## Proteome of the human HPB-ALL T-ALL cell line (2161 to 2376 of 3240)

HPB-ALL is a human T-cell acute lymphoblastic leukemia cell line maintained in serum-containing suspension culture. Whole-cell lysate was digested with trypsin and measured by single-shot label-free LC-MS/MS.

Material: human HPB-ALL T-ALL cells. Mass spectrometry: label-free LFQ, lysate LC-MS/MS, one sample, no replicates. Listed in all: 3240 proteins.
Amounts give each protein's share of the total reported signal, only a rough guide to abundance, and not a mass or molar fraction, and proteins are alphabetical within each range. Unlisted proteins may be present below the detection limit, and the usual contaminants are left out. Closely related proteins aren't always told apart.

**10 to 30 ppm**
* AAAS
* ABCC1/ABCC3
* ACAA1
* ACADSB
* ACTR1B
* ACYP1
* AKAP8L
* ALDH5A1
* ALG5
* AMPD2
* ANKFY1
* AP2A2
* ARFGEF1
* ARPC5L
* ATP2B4
* BDH2
* BMS1
* BRCC3
* BRD2
* BTAF1
* CCNB1
* CCNK
* CDC20
* CDC45
* CEP170/CEP170P1
* CEP55
* CIAO2B
* CIP2A
* CKAP2
* CLASP1
* CLASP2
* CLPB
* CLTB
* CMSS1
* CNOT7
* COIL
* CRLF3
* CSTB
* CTDP1
* CUSTOS
* CUTC
* CXCR4
* DCAF13
* DCTN3
* DCUN1D5
* DDRGK1
* DDX56
* DERL1
* DHRS7
* DIMT1
* DNAAF10
* DNAJB6/DNAJB3/DNAJB8/…
* DNTTIP2
* DYNC1LI2
* EIF2AK2
* EIPR1
* ELP2
* EMC1
* EPS15
* EPS15L1
* ERAP2
* EXOC5
* EXOSC1
* EXOSC9
* FHIP2A
* FKBP2
* FLOT2
* FMNL1/FMNL2
* GINS4
* GNB1L
* GNPNAT1
* GPHN
* GPX7
* GRIPAP1
* HIKESHI
* HLA-C
* HMBS
* HMCES
* HSDL2
* IGLL1
* IMPDH1
* INF2
* IPO8
* ISOC2
* IVD
* KIF23
* LAMTOR3
* LDB1/LDB2
* MAD1L1
* MAPKAPK2
* MBD2
* MCCC1
* MEN1
* MFF
* MME
* MOGS
* MRPL15
* MRPL3
* MRPL39
* MRPL4
* MRPS27
* MRPS7
* MRPS9
* MT-ATP8
* NCBP3
* NCOR1
* NDC80
* NDUFA10
* NDUFS6
* NDUFS8
* NDUFV2
* NIBAN1
* NIPBL
* NKAP/NKAPL
* NLN
* NPC2
* NRBP1
* NSUN5/NSUN5P2/NSUN5P1
* NT5C2
* NTPCR
* NUP107
* NUP37
* NUP58
* NUP85
* OGA
* P4HA1
* PCBP3
* PCYT1A/PCYT1B
* PHAX
* PHF14
* PHPT1
* PIH1D1
* PITPNA
* PLK1
* PMVK
* POLD3
* POLR1F
* POU2F1/POU2F2/POU2F3
* PPIL4
* PPIP5K2/PPIP5K1
* PPP1R10
* PPP1R2/PPP1R2B
* PPP2R5E/PPP2R5B
* PPT1
* PPWD1
* PRRC1
* PSMB10
* PSPH
* PTER
* PTRH2
* PUM2
* PYCARD
* RBM33
* RBM42
* RBPJ
* RDX
* RELB
* REXO2
* RHEB
* RIOK1
* RIOX1
* RMDN1
* RNGTT
* ROMO1
* RPE/RPEL1
* RPF2
* RPRD1A
* RRP12
* RSF1
* RTCA
* SAAL1
* SBNO1/SBNO2
* SCYL1
* SEC23A
* SLC12A6/SLC12A4
* SLC1A4
* SLC25A1
* SLC25A12
* SLC7A1/SLC7A2
* SMAD3
* SMAD4/SREBF2
* SNX12
* SNX17
* SRP19
* SRPK2
* SRPRA
* SRR
* SS18
* STAMBP
* STRBP
* SUPT4H1
* TAF5L
* TEX10
* TFCP2
* THOC7
* TMEM165
* TMX2
* TOE1
* TTC4
* TUBGCP3
* TXNDC9
* UBE2H
* UBE2Z
* UBQLN2
* UFM1
* USP24
* USP3
* UTP14A/UTP14C
* VAPB
* WAPL
* WDR26
* XRCC4
* YRDC
* YTHDF3
* ZGPAT
* ZNRD2